== SEMA4B (sema domain, immunoglobulin domain (Ig), transmembrane domain (TM) and short cytoplasmic domain, (semaphorin) 4B) in Equus caballus ==

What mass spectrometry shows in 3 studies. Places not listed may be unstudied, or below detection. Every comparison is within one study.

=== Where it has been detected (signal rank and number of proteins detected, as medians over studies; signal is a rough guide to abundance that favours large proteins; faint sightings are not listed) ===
  left atrium; #1900 of 3500 (2 studies, 1700 to 2000)
  right ventricle; #2300 of 4600 (1 study)
  left ventricle; #2300 of 4500 (1 study)
  right atrium; #3100 of 4800 (1 study)

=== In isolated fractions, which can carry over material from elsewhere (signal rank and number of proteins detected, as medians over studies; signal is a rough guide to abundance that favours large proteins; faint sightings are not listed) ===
  blood plasma, depleted of abundant proteins; #160 of 930 (1 study)